**Xenopus tropicalis psmc5 (Proteasome 26S subunit, ATPase 5)**

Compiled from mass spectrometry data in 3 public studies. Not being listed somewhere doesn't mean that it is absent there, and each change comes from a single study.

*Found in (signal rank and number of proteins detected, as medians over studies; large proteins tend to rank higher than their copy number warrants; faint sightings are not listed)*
embryo  #200 of 1900 (1 study)
toe tip with claw  #540 of 2100 (1 study)
toe tip  #580 of 2300 (1 study)
back skin  #820 of 2100 (1 study)

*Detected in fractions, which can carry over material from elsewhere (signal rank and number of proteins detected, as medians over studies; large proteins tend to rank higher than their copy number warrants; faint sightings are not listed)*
skin, stratum corneum  #260 of 1200 (1 study)